**Homo sapiens HYI – Putative hydroxypyruvate isomerase [Q5T013]**

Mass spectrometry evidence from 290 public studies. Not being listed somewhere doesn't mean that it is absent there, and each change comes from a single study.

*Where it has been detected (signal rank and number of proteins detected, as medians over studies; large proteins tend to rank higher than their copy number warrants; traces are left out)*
• pelvis bone marrow  rank 54 of 5500 (1 study)
• skull bone marrow  rank 53 of 4300 (1 study)
• vertebra bone marrow  rank 87 of 5400 (1 study)
• left ventricle myocardium  rank 150 of 2800 (1 study)
• articular chondrocytes  rank 980 of 7200 (1 study)
• blood outgrowth endothelial cells  rank 1100 of 8300 (1 study)
• meninges  rank 750 of 2800 (2 studies, 82 to 1400)
• kidney endothelial cells  rank 1400 of 8500 (1 study)
• skull  rank 1000 of 4200 (2 studies, 150 to 1900)
• cardiac endothelial cells  rank 1500 of 8400 (1 study)
• lymph node perfusate  rank 660 of 1500 (1 study)
• mammary xenograft tumor (Homo sapiens with Mus musculus)  rank 1600 of 8100 (1 study)
• coronary artery smooth muscle cells  rank 1100 of 3800 (1 study)
• cartilage chondrocytes  rank 980 of 3100 (1 study)
• liver endothelial cells  rank 1700 of 8400 (1 study)
• sweat  rank 550 of 920 (2 studies, 490 to 600)
• lung endothelial cells  rank 1700 of 8500 (1 study)
• exocrine pancreas  rank 1400 of 5800 (2 studies, 1100 to 1700)
• appendix  rank 820 of 2000 (1 study)
• visceral adipose tissue  rank 740 of 1600 (1 study)
• placenta barrier model  rank 1600 of 7000 (1 study)
• COR-L24 cells  rank 1800 of 8500 (1 study)
• skeletal muscle fibers  rank 840 of 1800 (5 studies, 380 to 1900)
• retinal pigment epithelium  rank 1700 of 7100 (1 study)
• internal thoracic artery endothelial cells  rank 1100 of 3000 (1 study)
• tear fluid  rank 1200 of 3200 (2 studies, 320 to 2000)
• brain endothelial cells  rank 1900 of 8500 (1 study)
• H226 cells  rank 1200 of 3100 (1 study)
• breast  rank 1900 of 7300 (1 study)
• coronary artery endothelial cells  rank 1600 of 4800 (2 studies, 710 to 2500)
• pancreas  rank 1700 of 5500 (2 studies, 1500 to 1900)
• endothelial colony forming cells  rank 2100 of 8300 (1 study)
• adipocytes  rank 1400 of 3700 (2 studies, 900 to 2000)
• pelvis  rank 1700 of 5400 (1 study)
• jejunal enterocytes  rank 1900 of 6200 (1 study)
• HCA2 fibroblasts  rank 1100 of 2000 (1 study)
• thyroid  rank 1100 of 1900 (1 study)
• aortic endothelial cells  rank 1900 of 6100 (2 studies, 1600 to 2300)
• Panc-1 cells  rank 2100 of 6900 (2 studies, 920 to 3200)
• vertebra  rank 2000 of 5700 (1 study)
• subcutaneous adipose tissue  rank 1600 of 3900 (3 studies, 840 to 2000)
• bone marrow plasma cells  rank 2000 of 5900 (1 study)
• germinal vesicle oocytes  rank 2100 of 6000 (1 study)
• jejunal mucosa  rank 2100 of 6400 (1 study)
• CaOV3 cells  rank 1900 of 5000 (1 study)
• pancreatic islets  rank 2000 of 5800 (2 studies, 1900 to 2200)
• 2-cell embryo  rank 2100 of 6100 (1 study)
• white matter  rank 1600 of 3600 (1 study)
• skin mast cells  rank 1500 of 2900 (1 study)
• adipose tissue mast cells  rank 1600 of 3000 (1 study)
• lung microvascular endothelial cells  rank 1900 of 4600 (1 study)
• kidney tubulointerstitium  rank 2400 of 6800 (1 study)
• iris  rank 1600 of 2800 (1 study)
• HUVEC  rank 2600 of 7500 (4 studies, 2100 to 3000)
• pleura  rank 2200 of 5500 (1 study)
• pancreatic stroma  rank 2200 of 5300 (1 study)
• exocrine pancreas parenchyma  rank 2300 of 5900 (1 study)
• adrenal gland  rank 2500 of 6900 (2 studies, 2200 to 2800)
• infrarenal aorta  rank 1500 of 2300 (1 study)
• cholangiocytes  rank 2700 of 7500 (1 study)
• primary hepatocytes  rank 2300 of 5400 (2 studies, 1900 to 2600)
• colon  rank 2300 of 5800 (2 studies, 1900 to 2700)
• mitral valve  rank 1700 of 3000 (1 study)
• endothelial cells  rank 2000 of 4300 (1 study)
• hepatocytes  rank 2100 of 4300 (4 studies, 1800 to 3500)
• melanoma  rank 2500 of 6100 (2 studies, 1200 to 3700)
• MD55A3 cells  rank 2800 of 7700 (1 study)
• platelets  rank 1900 of 3600 (2 studies, 1100 to 2700)
• cardiac fibroblasts  rank 2000 of 3900 (1 study)
• pheochromocytoma cells  rank 1900 of 3600 (1 study)
• umbilical vein endothelial cells  rank 2500 of 5900 (3 studies, 1500 to 4000)
• mobilized peripheral blood CD34+ cells  rank 3000 of 8300 (1 study)
• nasal mucosa  rank 2100 of 4000 (1 study)
• occipital artery  rank 2100 of 4200 (1 study)
• right atrial appendage  rank 2100 of 3900 (1 study)
• brain microvascular endothelial cells  rank 2300 of 5100 (4 studies, 2000 to 2700)
• MDA-MB-231 cells  rank 2600 of 6000 (14 studies, middle half 1800 to 2800)
• neutrophils  rank 2300 of 5000 (1 study)
• femoral artery  rank 2100 of 3600 (1 study)
• anterior lens capsule  rank 2500 of 5500 (1 study)
• cultured adipocytes  rank 2700 of 6000 (1 study)
• thyroid gland  rank 2200 of 4100 (2 studies, 2100 to 2300)
• liver  rank 2400 of 4800 (13 studies, middle half 2100 to 2700)
• Caco-2 cells  rank 2700 of 6000 (2 studies, 2300 to 3000)
• lung  rank 3000 of 7300 (4 studies, 1700 to 4500)
• LM3 cells  rank 2600 of 5300 (1 study)
• colorectal tumor  rank 3500 of 10000 (1 study)
• pancreatic cancer cell lines  rank 2100 of 3500 (1 study)
• MFM223 and MDA-MB-231 cells  rank 3000 of 6900 (1 study)
• Huh7 cells  rank 3400 of 9000 (4 studies, 2500 to 5300)
• cardiac organoids  rank 2300 of 3900 (1 study)
• lung tumor  rank 2800 of 5900 (2 studies, 2400 to 3200)
• myocardium  rank 2800 of 6000 (1 study)
• dermal microvascular endothelial cells  rank 3100 of 6700 (2 studies, 1800 to 4300)
• skin tumor  rank 3000 of 6500 (1 study)
• pancreatic neuroendocrine neoplasm  rank 3100 of 7000 (1 study)
• cerebral cortex  rank 2900 of 6100 (2 studies, 2300 to 3600)
• motor cortex  rank 2100 of 3000 (1 study)
• ECRF24 cells  rank 2200 of 3300 (1 study)
• prefrontal cortex  rank 2700 of 5100 (2 studies, 1100 to 4300)
• ES-2 cells  rank 2700 of 4800 (1 study)
• LM2 cells  rank 3400 of 7400 (1 study)
• substantia nigra  rank 2800 of 5200 (1 study)
• left ventricle  rank 3000 of 5600 (4 studies, 450 to 3600)
• kidney  rank 2600 of 4200 (2 studies, 1400 to 3700)
• entorhinal cortex  rank 2800 of 4800 (1 study)
• RPE1 cells  rank 2900 of 5100 (2 studies, 2600 to 3100)
• liver metastasis  rank 3400 of 7000 (1 study)
• stem cell-derived islets  rank 2800 of 4700 (1 study)
• ARPE-19 cells  rank 3300 of 6600 (2 studies, 2300 to 4200)
• blood platelets  rank 2600 of 4100 (1 study)
• skin  rank 2500 of 3700 (3 studies, 440 to 2500)
• breast tumor  rank 3100 of 5800 (2 studies, 2300 to 4000)
• CA1 region of hippocampus  rank 3000 of 5300 (1 study)
• THP-1 cells  rank 3100 of 5500 (10 studies, middle half 2600 to 3500)
• luminal progenitor cells  rank 3200 of 5800 (1 study)
• blastocyst  rank 3200 of 5800 (1 study)
• right atrium  rank 3000 of 5200 (2 studies, 2600 to 3500)
• rectal cancer  rank 2700 of 4000 (1 study)
• intestinal organoid monolayers (Homo sapiens with microbial community)  rank 3400 of 6300 (1 study)
• left atrium  rank 3100 of 5300 (1 study)
• temporal artery  rank 2800 of 4200 (1 study)
• cerebral organoids  rank 3600 of 6900 (2 studies, 2100 to 5000)
• THP-1 macrophages  rank 3200 of 5500 (6 studies, 2400 to 4200)
• T24 cells  rank 3800 of 7700 (2 studies, 3500 to 4100)
• medulloblastoma  rank 3800 of 7700 (2 studies, 3300 to 4300)
• NCI-H660 cells  rank 4300 of 9500 (1 study)
• iPSC-derived cardiomyocytes  rank 3600 of 6500 (1 study)
• Calu-3 cells (Homo sapiens with Severe acute respiratory syndrome coronavirus 2)  rank 3900 of 7500 (2 studies, 3500 to 4200)
• hippocampus  rank 3200 of 5000 (2 studies, 3100 to 3300)
• frontal cortex  rank 3300 of 5500 (2 studies, 2800 to 3900)
• dental pulp stem cells  rank 3000 of 4400 (1 study)
• bronchial epithelial cells  rank 3400 of 5500 (1 study)
• BT-549 cells  rank 3800 of 7000 (1 study)
• MIA PaCa-2 cells  rank 3700 of 6500 (4 studies, 2700 to 4200)
• HEK293 cells  rank 4700 of 10000 (2 studies, 2700 to 6600)
• dermal fibroblasts  rank 4000 of 7100 (2 studies, 2800 to 5200)
• CD34+ hematopoietic stem/progenitor cells  rank 4000 of 7000 (1 study)
• intestinal organoid monolayers  rank 3800 of 6300 (1 study)
• Panc 10.05 cells  rank 3500 of 5500 (1 study)
• synovial fibroblasts  rank 3700 of 6000 (1 study)
• medulloblastoma tumor  rank 4400 of 8300 (1 study)
• pancreatic tumor  rank 4400 of 8200 (2 studies)
• AML blasts  rank 3700 of 5800 (2 studies, 3100 to 4300)
• cortical organoids  rank 3600 of 5400 (2 studies, 3200 to 4000)
• perirhinal cortex  rank 3400 of 4900 (1 study)
• ovarian tumor  rank 4600 of 8900 (1 study)
• kidney tubules  rank 3400 of 5000 (1 study)
• leukemic stem/progenitor cells  rank 4300 of 7800 (1 study)
• iPSC-derived retinal pigment epithelium  rank 4300 of 7600 (1 study)
• Merkel cell carcinoma xenograft tumor (Homo sapiens with Mus musculus)  rank 5100 of 11000 (1 study)
• cancer-associated fibroblasts  rank 4100 of 6700 (2 studies, 3800 to 4400)
• bronchial epithelial cells (Homo sapiens with Severe acute respiratory syndrome-related coronavirus)  rank 3700 of 5400 (1 study)
• colon goblet cells  rank 4100 of 6800 (1 study)
• colon organoids  rank 4200 of 6800 (1 study)
• hepatic stellate cells  rank 4000 of 6400 (1 study)
• cultured breast cell line  rank 4200 of 6900 (1 study)
• MelJuSo cells  rank 4100 of 6700 (1 study)
• Ewing sarcoma xenograft tumors (Homo sapiens with Mus musculus)  rank 3800 of 5600 (1 study)
• granulosa cells  rank 3800 of 5700 (1 study)
• MDA-MB-468 cells  rank 4200 of 6700 (1 study)
• hTERT RPE-1 cells  rank 4500 of 7800 (2 studies, 3500 to 5500)
• interventricular septum  rank 3800 of 5400 (1 study)
• skin organoid epidermis  rank 4300 of 7100 (1 study)
• TT cells  rank 4600 of 8100 (1 study)
• SU.86.86 cells  rank 4600 of 7900 (1 study)
• SK-MEL-147 cells  rank 4600 of 8000 (1 study)
• kidney tubular epithelial cells  rank 5000 of 9200 (1 study)
• QBI-293 cells  rank 4400 of 7000 (1 study)
• LX-2 cells  rank 4500 of 7300 (2 studies, 4000 to 5000)
• THP-1 macrophages (Homo sapiens with Vaccinia virus)  rank 4500 of 7200 (1 study)
• liver sinusoidal endothelial cells  rank 4400 of 6800 (1 study)
• kidney cortex  rank 4200 of 6200 (1 study)
• T-ALL cells  rank 4600 of 7500 (1 study)
• SK-MEL-2 cells  rank 4400 of 6600 (1 study)
• iPSC-derived dopaminergic neurons  rank 5000 of 8800 (1 study)
• mesenchymal stem cells  rank 4700 of 7500 (1 study)
• cancer cell lines  rank 4400 of 6600 (1 study)
• transplanted colon organoids  rank 4500 of 6700 (1 study)
• IMR-90 cells  rank 4800 of 7500 (1 study)
• peripheral blood mononuclear cells  rank 4400 of 6300 (3 studies, 3400 to 4500)
• DLD-1 cells  rank 5400 of 9300 (2 studies, 4600 to 6200)
• SW1990 cells  rank 4800 of 7000 (1 study)
• lentoid bodies  rank 5400 of 8700 (1 study)
• A-498 cells  rank 5100 of 7400 (1 study)
• MM.1S cells  rank 5400 of 8300 (1 study)
• BLM cells  rank 5300 of 7700 (1 study)
• PSN1 cells  rank 5700 of 8900 (1 study)
• PC-3 cells  rank 6100 of 9000 (1 study)
• prostate cancer cells  rank 6500 of 9600 (1 study)
• LS180 cells  rank 7000 of 11000 (1 study)
• HCT116 cells  rank 7200 of 11000 (1 study)
• SK-MEL-28 cells  rank 7400 of 11000 (1 study)
• 1321N1 cells  rank 7400 of 11000 (1 study)

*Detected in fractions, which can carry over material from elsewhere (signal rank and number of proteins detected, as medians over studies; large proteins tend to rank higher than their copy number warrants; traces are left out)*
• MDA-MB-231 cells, culture medium  rank 840 of 3000 (1 study)
• HUVEC, culture medium  rank 870 of 3100 (1 study)

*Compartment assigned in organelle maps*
• cytosol  HEK293 cells, SGBS adipocytes, SGBS preadipocytes
• cytosol, including cytoskeleton  NCI-H322 cells
• cytoplasm  liver

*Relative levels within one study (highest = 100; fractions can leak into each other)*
• SUM149PT cells 100, BT-20 cells 65, CAL-51 cells 62, HCC38 cells 61, down to MCF7 cells 44
• MDA-MB-231 cells 100, MDA-MB-453 cells 45, HCC1937 cells 36, MDA-MB-468 cells 33, down to HCC2157 cells 22
• COG-LL-394h cells 100, COG-LL-355h cells 70, P12-ICHIKAWA cells 28, REH cells 27, down to Jurkat cells 6
• COR-L24 cells 100, TT cells 16, SU.86.86 cells 14
• fractions of trophectoderm stem cells: nanovesicles 100, whole 39
• adipocytes 100, white adipose tissue 61, stromal vascular fraction 21
• RPE1 cells 100, HEK293T cells 17, HCT116 cells 13, U2OS cells 6
• Huh7 cells 100, HuH-1 cells 57, SNU-387 cells 53, Hep3B cells 51, down to HLF cells 23
• Huh7 cells 100, HuH-1 cells 58, SNU-387 cells 53, Hep3B cells 51, down to PH5CM-LTb1 cells 19
• CaOV3 cells 100, ES-2 cells 53, OVSAHO cells 21
• fractions of MDA-MB-231 cells: motile vesicles 100, blebbisomes 50, large extracellular vesicles 40, small extracellular vesicles 27

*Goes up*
• human 22Rv1 prostate cancer cells vs human RWPE-1 benign prostate epithelial cells; 22Rv1 prostate cancer cells vs benign RWPE-1 cells, both in MEM: 3.5x (n=3)
• human ASC/TERT1 adipose-derived mesenchymal stem cells carrying an empty vector; osteogenic induction for 14 days vs growth medium (day 0), mock control cells: 1.8x (n=3)
• embryoid bodies differentiated from human H9 embryonic stem cells vs human H9 embryonic stem cells; embryoid body differentiation vs undifferentiated stem cells: 1.7x (n=3)
• embryoid bodies differentiated from human HS980 embryonic stem cells vs human HS980 embryonic stem cells; embryoid body differentiation vs undifferentiated stem cells: 1.8x (n=3)
• human gingival fibroblasts cultured in vitro; HSV-1 infection 36 h vs 0 h: 1.5x (n=3)
• human gingival fibroblasts cultured in vitro; HSV-1 infection 48 h vs 0 h: 1.6x (n=3)
• human gingival fibroblasts cultured in vitro; HSV-1 infection 72 h vs 0 h: 1.7x (n=3)
• human HCC827 lung adenocarcinoma cells; gefitinib-resistant HCC827/GR vs parental HCC827: 2.2x (n=3)
• human HEK293 cells; COX6B1 knockout vs wild type: 1.9x (n=3)
• human HEK293 cells; ATP5F1B knockout vs wild type: 1.7x (n=3)
• human HMC3 microglial cells; narciclasine (24 h) vs DMSO: 4.3x (n=3)
• human HT29 colorectal cancer cells; PHD2 and GSTP1 double knockout vs control: quantified only in Double KO (n=3)
• proliferative early-passage human IMR90 lung fibroblasts; Inflachromene (5 days) vs untreated: 2x (n=3)
• human iPSC-derived cells carrying doxycycline-inducible NGN2, cultured feeder-free; day 7 of neuronal induction vs undifferentiated iPSCs: 2.4x (n=3)
• human iPSC-derived cells carrying doxycycline-inducible NGN2, cultured feeder-free; day 14 of neuronal induction vs undifferentiated iPSCs: 2.5x (n=3)
• human iPSC-derived cardiomyocytes; day 60 vs day 5 of maturation, cTnC D65A mutant: quantified only in D65A day 60 flat (n=3)
• human iPSC-derived endothelial cells vs human induced pluripotent stem cells; iPSC-derived endothelial cells (day 21) vs undifferentiated iPSCs: quantified only in iEC (n=3)
• human jejunal enteroids derived from adult stem cells; apical-out suspension culture vs Matrigel culture, both in differentiation medium for 6 days: 3x (n=4)
• human K029A melanoma cells; chronic BRAF-inhibitor resistant vs parental, both DMSO-treated: 2.4x (n=3)
• human MCF7 breast cancer cells; long-term estrogen deprivation vs parental regular medium: 3.8x (n=3)
• human MDA-MB-231 breast cancer cells; palbociclib (7 days) vs DMSO, in serum-containing medium: 1.5x (n=2)
• human MDA-MB-231 breast cancer cells; palbociclib (7 days) vs DMSO, serum-free medium for the last 24 h: 1.5x (n=3)
• serum-free culture medium of human MDA-MB-231 breast cancer cells; palbociclib (7 days) vs DMSO: 1.6x (n=3)
• human MDA-MB-231 breast cancer cells vs human MCF-10A breast epithelial cells; MDA-MB-231 triple-negative breast cancer cells vs non-tumorigenic MCF-10A cells: 17x (n=9)
• WHO grade I meningioma tumour tissue from patients; formalin-fixed paraffin-embedded vs fresh frozen preservation: 1.8x (n=8)
• human OCI-Ly18 diffuse large B cell lymphoma cells; EZH2 inhibitor vs DMSO: quantified only in EZH2 inhibitor (n=4)
• human OCI-Ly18 diffuse large B cell lymphoma cells; DOT1L inhibitor plus EZH2 inhibitor vs DMSO: quantified only in Combination (n=4)
• human PANC-1 pancreatic cancer cells; RMC-7977 (168 h) vs DMSO: 1.6x (n=3)
• human ReNcell neural stem cells differentiated into neurons; day 8 vs day 0 of neuronal induction, 2D culture: 2x (n=2)
• human ReNcell neural stem cells differentiated into neurons; day 18 vs day 0 of neuronal induction, 2D culture: 2.9x (n=2)
• human ReNcell neural stem cells differentiated into neurons; day 3 vs day 0 of neuronal induction, 3D culture: 1.4x (n=2)
• human ReNcell neural stem cells differentiated into neurons; day 18 vs day 0 of neuronal induction, 3D culture: 1.5x (n=2)
• in vitro differentiated human SGBS adipocytes; rosiglitazone vs DMSO (8 days): 1.6x (n=3)
• in vitro differentiated human SGBS adipocytes; 10 µM TBBPS vs DMSO (8 days): 2.3x (n=4)
• human SH-SY5Y neuroblastoma cells; differentiation for 10 days vs undifferentiated, wild type: 1.6x (n=3)
• human SK-HEP-1 hepatocellular carcinoma cells; 3D culture vs 2D culture: 1.8x (n=4)
• skin tape strips from adults with moderate-to-severe atopic dermatitis, abrocitinib arm; abrocitinib 4 weeks vs before treatment, lesional skin: 1.7x (n=11)
• tissue-engineered human veins; reconditioning with whole blood vs decellularized: 1.7x (n=15)

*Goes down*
• human A375 melanoma cells; riboflavin-deficient vs 1 µM riboflavin medium, 144 h: 1.5x (n=5)
• adrenal gland tissue from children; adrenocortical tumour vs normal adrenal tissue: 1.6x (n=32)
• surgically resected breast tissue from patients with triple-negative breast cancer; triple-negative breast tumor vs matched adjacent non-tumor tissue: 2.7x (n=9)
• primary normal human bronchial epithelial cells (NHBE) grown in culture; DZNep vs vehicle, mock-infected: 1.6x (n=6)
• primary normal human bronchial epithelial cells (NHBE) grown in culture; SARS-CoV-2 infection vs mock, both vehicle-treated: 1.9x (n=6)
• colon tissue from colorectal cancer patients; colorectal cancer tumor vs adjacent normal tissue: 1.6x (n=45)
• microdissected parenchymal regions of pancreas from pancreatic ductal adenocarcinoma patients; neoplastic parenchyma vs histologically healthy acinar parenchyma: 1.9x (n=9)
• human HEK293T cells; chronic heat stress 39 °C for 4 days vs 37 °C, wild type: 1.6x (n=3)
• human HFFF-TERT fibroblasts; MG132 (from 2 h after infection) vs no MG132, in vaccinia virus infection at 12 h: 1.3x (n=3)
• human hiPSC-derived Ngn2-induced neurons vs human hiPSCs; Ngn2-induced neurons (18 days) vs hiPSCs: 3.5x (n=2)
• human induced pluripotent stem cells 201B7 vs human dermal fibroblasts HDF1388 in culture; iPSC 201B7 vs parental dermal fibroblasts: quantified only in Fibroblasts (n=3)
• infrarenal abdominal aorta tissue from human adults; aneurysm tissue without thrombus vs control aorta: 3.9x (n=5)
• human NGN3-inducible iPSC-derived neurons (NGN3m line) differentiated in culture; day 5 vs day 3 of doxycycline-induced NGN3 differentiation: quantified only in Day 3 (n=3)
• human iPSC-derived (KOLF2.1J) neurons differentiated for 21 days; HSV-1 (MOI 1, 5 days) vs mock infection: quantified only in mock 5 d (n=3)
• liver tissue from patients with hepatocellular carcinoma; hepatocellular carcinoma tumor vs adjacent non-tumor tissue: 3x (n=124)
• human LNCaP prostate cancer cells vs human RWPE-1 benign prostate epithelial cells; LNCaP prostate cancer cells vs benign RWPE-1 cells, both in MEM: quantified only in RWPE-1 MEM (n=3)
• lung tissue of non-small cell lung cancer patients; lung tumor vs normal tumor-adjacent tissue: 1.7x (n=25)
• early-stage non-small cell lung cancer tumours; squamous cell carcinoma vs adenocarcinoma: 1.3x (n=32)
• early-stage non-small cell lung cancer tumours; large cell carcinoma vs adenocarcinoma: 1.3x (n=22)
• formalin-fixed paraffin-embedded pancreas tissue from people; acinar cell carcinoma vs normal: 2x (n=9)
• formalin-fixed paraffin-embedded pancreas tissue from people; pancreatoblastoma vs normal: 2.4x (n=9)
• human induced pluripotent stem cell-derived retinal pigment epithelium monolayers; 48 h after enzymatic dissociation vs undissociated monolayer: 1.3x (n=3)
• full-thickness skin biopsies from leg wounds of healthy older adults; 7 days after wounding vs 1 day after wounding: 1.3x (n=14)
• human SK-MEL-2 melanoma cells; CDS2 knockout vs control sgRNA: 2.7x (n=4)
• undifferentiated human THP-1 monocytic cells; 20 nm ammonium gold nanoparticles (15 µg/mL, 24 h) vs untreated: 1.5x (n=3)

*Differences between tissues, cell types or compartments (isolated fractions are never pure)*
• Homo sapiens; primary adipocytes vs stromal vascular fraction: 4.5x higher (n=7)
• Homo sapiens; blood outgrowth endothelial cells vs umbilical vein endothelial cells, both untreated: 4.8x higher (n=3)
• Homo sapiens blood plasma; extracellular vesicles vs neat plasma: 7.2x higher (n=2, technical repeats)
• extracellular vesicles isolated by density gradient from postmortem brain tissue of individuals with Alzheimer's disease; density fraction 4 (endo-lysosomal-enriched EVs) vs fraction 1 (plasma membrane-enriched EVs): 2.5x lower (n=8)
• Homo sapiens CD4+ T cells; nucleus vs cytosol, resting cells: 2.1x lower (n=3)
• Homo sapiens CD4+ T cells; membrane/organelle fraction vs cytosol, resting cells: 1.9x lower (n=3)
• cortical brain tissue of healthy adult humans; isolated cerebral vessels vs bulk cortical tissue: 6x lower (n=4)
• Homo sapiens; immortalized HCMEC/D3 cells vs primary HBMVEC: 5.9x lower (n=3)
• Homo sapiens; HepG2 cells vs PH5CH hepatocytes: quantified only in PH5CH (n=3)
• extracellular vesicles from human MDA-MB-231 breast cancer cells; MoVes vs small EVs: 3.9x higher (n=3)
• Homo sapiens; whole adipose tissue vs stromal vascular fraction: 3.1x higher (n=7)